## Aedes aegypti 5577509 (Uncharacterized protein) [Q17G46]

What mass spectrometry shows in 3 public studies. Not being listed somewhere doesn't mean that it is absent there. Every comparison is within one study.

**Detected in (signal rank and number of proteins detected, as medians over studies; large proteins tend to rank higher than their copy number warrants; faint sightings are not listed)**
  Aag-2 cells	rank 420 of 1400 (1 study)
  Aag-2 cells (Aedes aegypti with Chikungunya virus)	rank 460 of 1300 (1 study)
  midgut	rank 960 of 2900 (1 study)
  embryo (Aedes aegypti with Wolbachia pipientis)	rank 590 of 1000 (1 study)
  testis (Aedes aegypti with Wolbachia pipientis)	rank 890 of 2400 (1 study)